SP_1805 UPF0337 protein SP_1805, Streptococcus pneumoniae [Q97P39]

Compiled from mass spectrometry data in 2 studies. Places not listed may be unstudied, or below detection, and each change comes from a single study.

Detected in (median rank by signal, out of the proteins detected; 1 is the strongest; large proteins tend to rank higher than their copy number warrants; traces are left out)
cultured cells  #410 of 1100 (2 studies, 360 to 470)

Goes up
Streptococcus pneumoniae strain BHN100 cultured to exponential phase | in vivo-mimicking metal medium (IVM-CDM) vs standard CDM | 3.2x (n=3)
Streptococcus pneumoniae strain BHN418 cultured to exponential phase | in vivo-mimicking metal medium (IVM-CDM) vs standard CDM | 2.3x (n=3)